# 5564606 Sidoreflexin, Aedes aegypti

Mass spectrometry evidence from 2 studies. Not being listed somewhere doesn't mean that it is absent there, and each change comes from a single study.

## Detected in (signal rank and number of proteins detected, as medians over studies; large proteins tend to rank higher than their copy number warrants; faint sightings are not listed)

Aag-2 cells (Aedes aegypti with Chikungunya virus): #380 of 1300 (1 study)
Aag-2 cells: #430 of 1400 (1 study)
testis (Aedes aegypti with Wolbachia pipientis): #670 of 2400 (1 study)

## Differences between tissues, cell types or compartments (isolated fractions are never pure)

Aedes aegypti | early embryo vs testis | quantified only in testis (n=3)